# NP_001231917.1 (NADH dehydrogenase) in Sus scrofa

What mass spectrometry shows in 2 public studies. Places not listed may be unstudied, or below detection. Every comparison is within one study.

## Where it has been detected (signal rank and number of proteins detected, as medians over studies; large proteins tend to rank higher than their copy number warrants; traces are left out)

- heart; no. 260 of 1300 (2 studies, 210 to 300)
- skeletal muscle (thigh); no. 430 of 1700 (1 study)
- skeletal muscle (upper arm); no. 430 of 1600 (1 study)
- biceps femoris muscle; no. 350 of 910 (1 study)
- skeletal muscle; no. 520 of 1800 (2 studies, 500 to 540)
- triceps brachii muscle; no. 420 of 950 (1 study)

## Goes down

- DMD exon 52 deletion vs wild type, younger than 1 week [skeletal muscle of domestic pigs]: 1.9× (n=4)